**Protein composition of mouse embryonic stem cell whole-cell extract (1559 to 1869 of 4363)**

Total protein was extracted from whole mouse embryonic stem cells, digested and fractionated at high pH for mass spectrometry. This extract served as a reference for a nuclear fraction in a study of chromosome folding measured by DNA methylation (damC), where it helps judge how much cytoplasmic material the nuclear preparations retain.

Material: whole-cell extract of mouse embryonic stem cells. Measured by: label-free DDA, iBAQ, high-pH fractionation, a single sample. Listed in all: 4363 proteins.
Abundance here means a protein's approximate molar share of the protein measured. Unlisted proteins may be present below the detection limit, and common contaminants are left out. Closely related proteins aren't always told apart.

| Gene name | Protein id | Description | Abundance (ppm) |
| --- | --- | --- | --- |
| Dctn3 | Q9Z0Y1 | Dynactin subunit 3 | 20 |
| Rybp | Q8CCI5 | RING1 and YY1-binding protein | 20 |
| Ranbp9 | P69566 | Ran-binding protein 9 | 20 |
| Ndufc2 | Q9CQ54 | NADH dehydrogenase [ubiquinone] 1 subunit C2 | 20 |
| Rbm27 | Q5SFM8 | RNA-binding protein 27 | 20 |
| Wasf2 | Q8BH43 | Actin-binding protein WASF2 | 20 |
| Pimreg | Q8BFY7 | Protein PIMREG | 20 |
| Ebna1bp2 | Q9D903 | Probable rRNA-processing protein EBP2 | 20 |
| Rbis | Q0VG62 | Ribosomal biogenesis factor | 20 |
| Gtf2a2 | Q80ZM7 | Transcription initiation factor IIA subunit 2 | 20 |
| Tfrc | Q62351 | Transferrin receptor protein 1 | 20 |
| Ubqln4 | Q99NB8 | Ubiquilin-4 | 20 |
| Mrps28 | Q9CY16 | Small ribosomal subunit protein bS1m | 20 |
| Myl12a | Q6ZWQ9 | Myosin, light chain 12A, regulatory, non-sarcomeric | 20 |
| Gins4 | Q99LZ3 | DNA replication complex GINS protein SLD5 | 20 |
| Mydgf | Q9CPT4 | Myeloid-derived growth factor | 20 |
| Rrp15 | Q9CYX7 | RRP15-like protein | 19 |
| Znf511 | Q6P0X2 | Zinc finger protein 511 | 19 |
| Surf4 | Q64310 | Surfeit locus protein 4 | 19 |
| Mrps15 | Q9DC71 | Small ribosomal subunit protein uS15m | 19 |
| Tbcc | Q8VCN9 | Tubulin-specific chaperone C | 19 |
| Rbm22 | Q8BHS3 | Pre-mRNA-splicing factor RBM22 | 19 |
| Sf3b1 | Q99NB9 | Splicing factor 3B subunit 1 | 19 |
| Gabpa | Q00422 | GA-binding protein alpha chain | 19 |
| Zpr1 | Q62384 | Zinc finger protein ZPR1 | 19 |
| Mrpl22 | Q8BU88 | Large ribosomal subunit protein uL22m | 19 |
| Stx5 | Q8K1E0 | Syntaxin-5 | 19 |
| Ing2 | Q9ESK4 | Inhibitor of growth protein 2 | 19 |
| Acy1 | Q99JW2 | Aminoacylase-1 | 19 |
| Smarca5 | Q91ZW3 | SWI/SNF-related matrix-associated actin-dependent regulator of chromatin subfamily A member 5 | 19 |
| Actbl2 | Q8BFZ3 | Beta-actin-like protein 2 | 19 |
| Surf2 | P09926 | Surfeit locus protein 2 | 19 |
| Sh3glb1 | Q9JK48 | Endophilin-B1 | 19 |
| Mars1 | Q68FL6 | Methionine--tRNA ligase, cytoplasmic | 19 |
| Psph | Q99LS3 | Phosphoserine phosphatase | 19 |
| Armt1 | A6H630 | Damage-control phosphatase ARMT1 | 19 |
| Ddah1 | Q9CWS0 | N(G),N(G)-dimethylarginine dimethylaminohydrolase 1 | 19 |
| Ass1 | P16460 | Argininosuccinate synthase | 19 |
| Amt | Q8CFA2 | Aminomethyltransferase, mitochondrial | 19 |
| Rrm1 | P07742 | Ribonucleoside-diphosphate reductase large subunit | 19 |
| Rrp8 | Q9DB85 | Ribosomal RNA-processing protein 8 | 19 |
| Bud31 | Q6PGH1 | Protein BUD31 homolog | 19 |
| Pdcd6ip | Q9WU78 | Programmed cell death 6-interacting protein | 19 |
| Gtse1 | Q8R080 | G2 and S phase-expressed protein 1 | 19 |
| Ina | P46660 | Alpha-internexin | 19 |
| Xpnpep1 | Q6P1B1 | Xaa-Pro aminopeptidase 1 | 19 |
| Polr2a | P08775 | DNA-directed RNA polymerase II subunit RPB1 | 19 |
| Ubxn7 | Q6P5G6 | UBX domain-containing protein 7 | 19 |
| Hnrnph2 | P70333 | Heterogeneous nuclear ribonucleoprotein H2 | 19 |
| Flii | Q9JJ28 | Protein flightless-1 homolog | 19 |
| Eed | Q921E6 | Polycomb protein EED | 19 |
| Plpbp | Q9Z2Y8 | Pyridoxal phosphate homeostasis protein | 19 |
| Dhodh | O35435 | Dihydroorotate dehydrogenase (quinone), mitochondrial | 19 |
| Ahcyl1 | Q80SW1 | S-adenosylhomocysteine hydrolase-like protein 1 | 19 |
| Ncapg | E9PWG6 | Non-SMC condensin I complex, subunit G | 19 |
| Puf60 | Q3UEB3 | Poly(U)-binding-splicing factor PUF60 | 18 |
| Tut1 | Q8R3F9 | Speckle targeted PIP5K1A-regulated poly(A) polymerase | 18 |
| Idh3g | P70404 | Isocitrate dehydrogenase [NAD] subunit gamma 1, mitochondrial | 18 |
| Gar1 | Q9CY66 | H/ACA ribonucleoprotein complex subunit 1 | 18 |
| Drap1 | Q9D6N5 | Dr1-associated corepressor | 18 |
| Nat10 | Q8K224 | RNA cytidine acetyltransferase | 18 |
| Cstf3 | Q99LI7 | Cleavage stimulation factor subunit 3 | 18 |
| Aif1l | Q9EQX4 | Allograft inflammatory factor 1-like | 18 |
| Pum1 | Q80U78 | Pumilio homolog 1 | 18 |
| Rbfox2 | Q8BP71 | RNA binding protein fox-1 homolog 2 | 18 |
| Raver1 | Q9CW46 | Ribonucleoprotein PTB-binding 1 | 18 |
| Pafah1b3 | Q61205 | Platelet-activating factor acetylhydrolase IB subunit alpha1 | 18 |
| Gtf2i | Q9ESZ8 | General transcription factor II-I | 18 |
| Med10 | Q9CXU0 | Mediator of RNA polymerase II transcription subunit 10 | 18 |
| Prc1 | G3UWQ7 | Protein regulator of cytokinesis 1 | 18 |
| Nedd4 | P46935 | E3 ubiquitin-protein ligase NEDD4 | 18 |
| Actr10 | Q9QZB7 | Actin-related protein 10 | 18 |
| Polr2i | P60898 | DNA-directed RNA polymerase II subunit RPB9 | 18 |
| Wbp11 | Q923D5 | WW domain-binding protein 11 | 18 |
| Setd6 | Q9CWY3 | N-lysine methyltransferase SETD6 | 18 |
| Pepd | Q11136 | Xaa-Pro dipeptidase | 18 |
| Kif20a | P97329 | Kinesin-like protein KIF20A | 18 |
| Prkar1a | Q9DBC7 | cAMP-dependent protein kinase type I-alpha regulatory subunit | 18 |
| Pitpnb | P53811 | Phosphatidylinositol transfer protein beta isoform | 18 |
| Gga2 | Q6P5E6 | ADP-ribosylation factor-binding protein GGA2 | 18 |
| Dpcd | Q8BPA8 | Protein DPCD | 18 |
| Tsfm | Q9CZR8 | Elongation factor Ts, mitochondrial | 18 |
| Cox19 | Q8K0C8 | Cytochrome c oxidase assembly protein COX19 | 18 |
| Eya3 | P97480 | Protein phosphatase EYA3 | 18 |
| Prpsap1 | B1AT82 | Phosphoribosyl pyrophosphate synthetase-associated protein 1 | 18 |
| Dctn4 | Q8CBY8 | Dynactin subunit 4 | 18 |
| Galk1 | Q9R0N0 | Galactokinase | 18 |
| Utp6 | Q8VCY6 | U3 small nucleolar RNA-associated protein 6 homolog | 18 |
| Nup50 | Q9JIH2 | Nuclear pore complex protein Nup50 | 18 |
| Efhd1 | Q9D4J1 | EF-hand domain-containing protein D1 | 18 |
| Pmf1 | Q9CPV5 | Polyamine-modulated factor 1 | 18 |
| Slu7 | Q8BHJ9 | Pre-mRNA-splicing factor SLU7 | 18 |
| P33monox | Q9DBN4 | Putative monooxygenase p33MONOX | 18 |
| Rab4a | P56371 | Ras-related protein Rab-4A | 18 |
| Canx | P35564 | Calnexin | 18 |
| Smc1a | Q9CU62 | Structural maintenance of chromosomes protein 1A | 17 |
| Pnpt1 | Q8K1R3 | Polyribonucleotide nucleotidyltransferase 1, mitochondrial | 17 |
| Mfap1 | Q9CQU1 | Microfibrillar-associated protein 1 | 17 |
| Lypla2 | Q9WTL7 | Acyl-protein thioesterase 2 | 17 |
| Heatr3 | Q8BQM4 | HEAT repeat-containing protein 3 | 17 |
| Tbpl1 | P62340 | TATA box-binding protein-like 1 | 17 |
| Gstm1 | P10649 | Glutathione S-transferase Mu 1 | 17 |
| Ddx17 | Q501J6 | Probable ATP-dependent RNA helicase DDX17 | 17 |
| Rrp12 | Q6P5B0 | RRP12-like protein | 17 |
| Srp54 | P14576 | Signal recognition particle subunit SRP54 | 17 |
| Pclaf | Q9CQX4 | PCNA-associated factor | 17 |
| Ostc | Q78XF5 | Oligosaccharyltransferase complex subunit OSTC | 17 |
| Ilf2 | Q9CXY6 | Interleukin enhancer-binding factor 2 | 17 |
| Actl6a | Q9Z2N8 | Actin-like protein 6A | 17 |
| Ddx52 | Q8K301 | Probable ATP-dependent RNA helicase DDX52 | 17 |
| Smc5 | Q8CG46 | Structural maintenance of chromosomes protein 5 | 17 |
| Prpf4 | Q9DAW6 | U4/U6 small nuclear ribonucleoprotein Prp4 | 17 |
| Metap1 | Q8BP48 | Methionine aminopeptidase 1 | 17 |
| Dmtn | Q9WV69 | Dematin | 17 |
| Snap23 | O09044 | Synaptosomal-associated protein 23 | 17 |
| Mrps17 | Q9CQE3 | Small ribosomal subunit protein uS17m | 17 |
| Nsrp1 | Q5NCR9 | Nuclear speckle splicing regulatory protein 1 | 17 |
| Arl3 | Q9WUL7 | ADP-ribosylation factor-like protein 3 | 17 |
| Gatad2a | Q8CHY6 | Transcriptional repressor p66 alpha | 17 |
| Camk2g | Q923T9 | Calcium/calmodulin-dependent protein kinase type II subunit gamma | 17 |
| Fam169a | Q5XG69 | Soluble lamin-associated protein of 75 kDa | 17 |
| Pwp1 | Q99LL5 | Periodic tryptophan protein 1 homolog | 17 |
| Ythdf2 | Q91YT7 | YTH domain-containing family protein 2 | 17 |
| Stard5 | Q9EPQ7 | StAR-related lipid transfer protein 5 | 17 |
| Triap1 | Q9D8Z2 | TP53-regulated inhibitor of apoptosis 1 | 17 |
| Dnaaf5 | B9EJR8 | Dynein axonemal assembly factor 5 | 17 |
| Ndufv1 | Q91YT0 | NADH dehydrogenase [ubiquinone] flavoprotein 1, mitochondrial | 17 |
| Polr1h | Q791N7 | DNA-directed RNA polymerase I subunit RPA12 | 17 |
| Hagh | Q99KB8 | Hydroxyacylglutathione hydrolase, mitochondrial | 17 |
| Igf2bp2 | Q5SF07 | Insulin-like growth factor 2 mRNA-binding protein 2 | 17 |
| H1-6 | Q07133 | Histone H1t | 17 |
| Ca2 | P00920 | Carbonic anhydrase 2 | 17 |
| Idh2 | P54071 | Isocitrate dehydrogenase [NADP], mitochondrial | 17 |
| Smc2 | Q8CG48 | Structural maintenance of chromosomes protein 2 | 17 |
| Ftl1 | P29391 | Ferritin light chain 1 | 17 |
| Galk2 | Q68FH4 | N-acetylgalactosamine kinase | 17 |
| Bag3 | Q9JLV1 | BAG family molecular chaperone regulator 3 | 17 |
| Nt5c3b | Q3UFY7 | 7-methylguanosine phosphate-specific 5'-nucleotidase | 17 |
| Rpa1 | Q8VEE4 | Replication protein A 70 kDa DNA-binding subunit | 17 |
| Gid8 | Q9D7M1 | Glucose-induced degradation protein 8 homolog | 17 |
| Rala | P63321 | Ras-related protein Ral-A | 16 |
| Nmral1 | Q8K2T1 | NmrA-like family domain-containing protein 1 | 16 |
| AU015836 | B2RUM3 | Mitochondrial intermembrane space import and assembly protein 40 | 16 |
| Mkrn1 | Q9QXP6 | E3 ubiquitin-protein ligase makorin-1 | 16 |
| Custos | Q3UY34 | Protein CUSTOS | 16 |
| Stx12 | Q9ER00 | Syntaxin-12 | 16 |
| Atf7ip | Q7TT18 | Activating transcription factor 7-interacting protein 1 | 16 |
| Nsf | P46460 | Vesicle-fusing ATPase | 16 |
| Znf593 | Q9DB42 | Zinc finger protein 593 | 16 |
| Armc10 | Q9D0L7 | Armadillo repeat-containing protein 10 | 16 |
| Praf2 | Q9JIG8 | PRA1 family protein 2 | 16 |
| Naa10 | Q9QY36 | N-alpha-acetyltransferase 10 | 16 |
| Zbtb8os | Q505B7 | Protein archease | 16 |
| Trap1 | Q9CQN1 | Heat shock protein 75 kDa, mitochondrial | 16 |
| Tax1bp3 | Q9DBG9 | Tax1-binding protein 3 | 16 |
| Isg20l2 | Q3U1G5 | Interferon-stimulated 20 kDa exonuclease-like 2 | 16 |
| Eno3 | P21550 | Beta-enolase | 16 |
| Wdr75 | Q3U821 | WD repeat-containing protein 75 | 16 |
| Ubfd1 | Q78JW9 | Ubiquitin domain-containing protein UBFD1 | 16 |
| Ppp2r5d | Q91V89 | Serine/threonine-protein phosphatase 2A 56 kDa regulatory subunit | 16 |
| Ppil1 | Q9D0W5 | Peptidyl-prolyl cis-trans isomerase-like 1 | 16 |
| Gmfg | Q9ERL7 | Glia maturation factor gamma | 16 |
| Ap1b1 | O35643 | AP-1 complex subunit beta-1 | 16 |
| Ppie | Q9QZH3 | Peptidyl-prolyl cis-trans isomerase E | 16 |
| Kifc1 | Q9QWT9 | Kinesin-like protein KIFC1 | 16 |
| Psme4 | Q5SSW2 | Proteasome activator complex subunit 4 | 16 |
| Mrpl2 | Q9D773 | Large ribosomal subunit protein uL2m | 16 |
| Ccdc117 | Q6PB51 | Coiled-coil domain-containing protein 117 | 16 |
| Rabep2 | Q91WG2 | Rab GTPase-binding effector protein 2 | 16 |
| Ppp1r1a | Q9ERT9 | Protein phosphatase 1 regulatory subunit 1A | 16 |
| Gm5239 | D3YYZ2 |  | 16 |
| Lsm6 | P62313 | U6 snRNA-associated Sm-like protein LSm6 | 16 |
| Mtdh | Q80WJ7 | Protein LYRIC | 16 |
| Brd4 | Q9ESU6 | Bromodomain-containing protein 4 | 16 |
| Ajuba | Q91XC0 | LIM domain-containing protein ajuba | 15 |
| Kcmf1 | Q80UY2 | E3 ubiquitin-protein ligase KCMF1 | 15 |
| Gtf2h5 | Q8K2X8 | General transcription factor IIH subunit 5 | 15 |
| Coa7 | Q921H9 | Cytochrome c oxidase assembly factor 7 | 15 |
| Mrpl17 | Q9D8P4 | Large ribosomal subunit protein bL17m | 15 |
| Rsu1 | Q01730 | Ras suppressor protein 1 | 15 |
| Smu1 | Q3UKJ7 | WD40 repeat-containing protein SMU1 | 15 |
| Gnai2 | P08752 | Guanine nucleotide-binding protein G(i) subunit alpha-2 | 15 |
| Xpot | Q9CRT8 | Exportin-T | 15 |
| Eipr1 | Q8K0G5 | EARP and GARP complex-interacting protein 1 | 15 |
| Map2k7 | Q8CE90 | Dual specificity mitogen-activated protein kinase kinase 7 | 15 |
| Ufm1 | P61961 | Ubiquitin-fold modifier 1 | 15 |
| Srfbp1 | Q9CZ91 | Serum response factor-binding protein 1 | 15 |
| Gyg1 | Q9R062 | Glycogenin-1 | 15 |
| Ahsa1 | Q8BK64 | Activator of 90 kDa heat shock protein ATPase homolog 1 | 15 |
| Oxsr1 | Q6P9R2 | Serine/threonine-protein kinase OSR1 | 15 |
| Syce1 | Q9D495 | Synaptonemal complex central element protein 1 | 15 |
| N4bp1 | Q6A037 | NEDD4-binding protein 1 | 15 |
| Acaa2 | Q8BWT1 | 3-ketoacyl-CoA thiolase, mitochondrial | 15 |
| Timm23 | Q9WTQ8 | Mitochondrial import inner membrane translocase subunit Tim23 | 15 |
| Anxa11 | P97384 | Annexin A11 | 15 |
| Gfer | P56213 | FAD-linked sulfhydryl oxidase ALR | 15 |
| Gab1 | Q9QYY0 | GRB2-associated-binding protein 1 | 15 |
| Acp1 | Q9D358 | Low molecular weight phosphotyrosine protein phosphatase | 15 |
| Lyplal1 | Q3UFF7 | Lysophospholipase-like protein 1 | 15 |
| Smap1 | Q91VZ6 | Stromal membrane-associated protein 1 | 15 |
| Kif22 | Q3V300 | Kinesin-like protein KIF22 | 15 |
| Cdc20 | Q9JJ66 | Cell division cycle protein 20 homolog | 15 |
| Abcf1 | Q6P542 | ATP-binding cassette sub-family F member 1 | 15 |
| Aldh7a1 | Q9DBF1 | Alpha-aminoadipic semialdehyde dehydrogenase | 15 |
| Nosip | Q9D6T0 | Nitric oxide synthase-interacting protein | 15 |
| Epcam | Q99JW5 | Epithelial cell adhesion molecule | 15 |
| Smarca4 | Q3TKT4 | SWI/SNF-related matrix-associated actin-dependent regulator of chromatin subfamily A member 4 | 15 |
| Mrpl34 | Q99N91 | Large ribosomal subunit protein bL34m | 15 |
| Ift20 | Q61025 | Intraflagellar transport protein 20 homolog | 15 |
| Wbp4 | Q61048 | WW domain-binding protein 4 | 15 |
| Isy1 | Q69ZQ2 | Pre-mRNA-splicing factor ISY1 homolog | 15 |
| Wdr70 | Q3TWF6 | WD repeat-containing protein 70 | 15 |
| Esrrb | Q61539 | Steroid hormone receptor ERR2 | 15 |
| Pls3 | Q99K51 | Plastin-3 | 15 |
| Arl6ip6 | Q8BH07 | ADP-ribosylation factor-like protein 6-interacting protein 6 | 15 |
| Znf512 | Q69Z99 | Zinc finger protein 512 | 15 |
| Sp2 | Q9D2H6 | Transcription factor Sp2 | 15 |
| Fdx2 | Q9CPW2 | Ferredoxin-2, mitochondrial | 14 |
| Mrpl9 | Q99N94 | Large ribosomal subunit protein bL9m | 14 |
| Eif1b | Q9CXU9 | Eukaryotic translation initiation factor 1b | 14 |
| Klc3 | Q91W40 | Kinesin light chain 3 | 14 |
| Isyna1 | Q9JHU9 | Inositol-3-phosphate synthase 1 | 14 |
| Gins1 | Q9CZ15 | DNA replication complex GINS protein PSF1 | 14 |
| Suz12 | Q80U70 | Polycomb protein Suz12 | 14 |
| Ube2o | Q6ZPJ3 | (E3-independent) E2 ubiquitin-conjugating enzyme UBE2O | 14 |
| Foxo1 | Q9R1E0 | Forkhead box protein O1 | 14 |
| E2f4 | Q8R0K9 | Transcription factor E2F4 | 14 |
| Sin3a | Q60520 | Paired amphipathic helix protein Sin3a | 14 |
| Tia1 | P52912 | Cytotoxic granule associated RNA binding protein TIA1 | 14 |
| Exosc7 | Q9D0M0 | Exosome complex exonuclease RRP42 | 14 |
| Tprkb | Q8QZZ7 | EKC/KEOPS complex subunit Tprkb | 14 |
| Asl | Q91YI0 | Argininosuccinate lyase | 14 |
| Spcs2 | Q9CYN2 | Signal peptidase complex subunit 2 | 14 |
| Pc | Q05920 | Pyruvate carboxylase, mitochondrial | 14 |
| Racgap1 | Q9WVM1 | Rac GTPase-activating protein 1 | 14 |
| Crkl | P47941 | Crk-like protein | 14 |
| Slc7a6os | Q7TPE5 | Probable RNA polymerase II nuclear localization protein SLC7A6OS | 14 |
| Ska3 | Q8C263 | SKA complex subunit 3 | 14 |
| Haus1 | Q8BHX1 | HAUS augmin-like complex subunit 1 | 14 |
| Mpv17l2 | Q8VIK2 | Mpv17-like protein 2 | 14 |
| Tubb3 | Q9ERD7 | Tubulin beta-3 chain | 14 |
| Tsn | Q62348 | Translin | 14 |
| Tln1 | P26039 | Talin-1 | 14 |
| Smc3 | Q9CW03 | Structural maintenance of chromosomes protein 3 | 14 |
| Vma22 | Q8VE99 | Vacuolar ATPase assembly protein VMA22 | 14 |
| Pdcd10 | Q8VE70 | Programmed cell death protein 10 | 14 |
| Ehmt2 | Q9Z148 | Histone-lysine N-methyltransferase EHMT2 | 14 |
| Lgalsl | Q8VED9 | Galectin-related protein | 14 |
| Dnm1l | Q8K1M6 | Dynamin-1-like protein | 14 |
| Itgb1 | P09055 | Integrin beta-1 | 14 |
| Ncoa5 | Q91W39 | Nuclear receptor coactivator 5 | 14 |
| Trip6 | Q9Z1Y4 | Thyroid receptor-interacting protein 6 | 14 |
| Naxd | Q9CZ42 | ATP-dependent (S)-NAD(P)H-hydrate dehydratase | 14 |
| Tma16 | Q9CR02 | Translation machinery-associated protein 16 | 14 |
| Ppil3 | Q9D6L8 | Peptidyl-prolyl cis-trans isomerase-like 3 | 14 |
| Septin8 | Q8CHH9 | Septin-8 | 14 |
| Rps6ka1 | P18653 | Ribosomal protein S6 kinase alpha-1 | 14 |
| Stau1 | Q9Z108 | Double-stranded RNA-binding protein Staufen homolog 1 | 14 |
| Tsr1 | Q5SWD9 | Pre-rRNA-processing protein TSR1 homolog | 14 |
| Zfr | O88532 | Zinc finger RNA-binding protein | 14 |
| Tfdp1 | Q08639 | Transcription factor Dp-1 | 14 |
| Bcl7b | Q921K9 | B-cell CLL/lymphoma 7 protein family member B | 14 |
| Nup98 | Q6PFD9 | Nuclear pore complex protein Nup98-Nup96 | 14 |
| Kpna6 | O35345 | Importin subunit alpha-7 | 14 |
| Acadvl | P50544 | Very long-chain specific acyl-CoA dehydrogenase, mitochondrial | 14 |
| Dnajc11 | Q5U458 | DnaJ homolog subfamily C member 11 | 14 |
| Smtnl2 | Q8CI12 | Smoothelin-like protein 2 | 14 |
| Cbfb | Q08024 | Core-binding factor subunit beta | 13 |
| Copa | Q8CIE6 | Coatomer subunit alpha | 13 |
| Utp15 | Q8C7V3 | U3 small nucleolar RNA-associated protein 15 homolog | 13 |
| Rbm7 | Q9CQT2 | RNA-binding protein 7 | 13 |
| Dpp3 | Q99KK7 | Dipeptidyl peptidase 3 | 13 |
| Tpmt | O55060 | Thiopurine S-methyltransferase | 13 |
| Pdzd11 | Q9CZG9 | PDZ domain-containing protein 11 | 13 |
| Cstf1 | Q99LC2 | Cleavage stimulation factor subunit 1 | 13 |
| Arl14ep | Q8BIX3 | ARL14 effector protein | 13 |
| Mrpl45 | Q9D0Q7 | Large ribosomal subunit protein mL45 | 13 |
| Bysl | O54825 | Bystin | 13 |
| Zw10 | O54692 | Centromere/kinetochore protein zw10 homolog | 13 |
| Cenph | Q9QYM8 | Centromere protein H | 13 |
| Riok3 | Q9DBU3 | Serine/threonine-protein kinase RIO3 | 13 |
| Mrps21 | P58059 | Small ribosomal subunit protein bS21m | 13 |
| Elac2 | Q80Y81 | Zinc phosphodiesterase ELAC protein 2 | 13 |
| Cetn2 | Q9R1K9 | Centrin-2 | 13 |
| Wdr18 | Q4VBE8 | WD repeat-containing protein 18 | 13 |
| Usp1 | Q8BJQ2 | Ubiquitin carboxyl-terminal hydrolase 1 | 13 |
| Ptgr1 | Q91YR9 | Prostaglandin reductase 1 | 13 |
| Gcdh | Q60759 | Glutaryl-CoA dehydrogenase, mitochondrial | 13 |
| Gldc | Q91W43 | Glycine dehydrogenase (decarboxylating), mitochondrial | 13 |
| Phlda2 | O08969 | Pleckstrin homology-like domain family A member 2 | 13 |
| Dcaf13 | Q6PAC3 | DDB1- and CUL4-associated factor 13 | 13 |
| Ddx54 | Q8K4L0 | ATP-dependent RNA helicase DDX54 | 13 |
| Hibadh | Q99L13 | 3-hydroxyisobutyrate dehydrogenase, mitochondrial | 13 |
| Oat | P29758 | Ornithine aminotransferase, mitochondrial | 13 |
| Actn1 | Q7TPR4 | Alpha-actinin-1 | 13 |
| Gdi1 | P50396 | Rab GDP dissociation inhibitor alpha | 13 |
| Fah | P35505 | Fumarylacetoacetase | 13 |
| Arl2 | Q9D0J4 | ADP-ribosylation factor-like protein 2 | 13 |
| Apoe | P08226 | Apolipoprotein E | 13 |
| Ska1 | Q9CPV1 | SKA complex subunit 1 | 13 |
| Mmut | P16332 | Methylmalonyl-CoA mutase, mitochondrial | 13 |
| Luc7l2 | Q7TNC4 | Putative RNA-binding protein Luc7-like 2 | 13 |
| Chaf1b | Q9D0N7 | Chromatin assembly factor 1 subunit B | 13 |
| Nfu1 | Q9QZ23 | NFU1 iron-sulfur cluster scaffold homolog, mitochondrial | 13 |
| Gtf3c5 | Q8R2T8 | General transcription factor 3C polypeptide 5 | 13 |
| Pds5a | Q6A026 | Sister chromatid cohesion protein PDS5 homolog A | 13 |
| Wdr74 | Q8VCG3 | WD repeat-containing protein 74 | 13 |
| Cdc23 | G3X8W7 | Cell division cycle protein 23 homolog | 13 |
| Tmed8 | Q3UHI4 | Protein TMED8 | 13 |
| Tnpo3 | Q6P2B1 | Transportin-3 | 13 |
| Mif4gd | Q3UBZ5 | MIF4G domain-containing protein | 13 |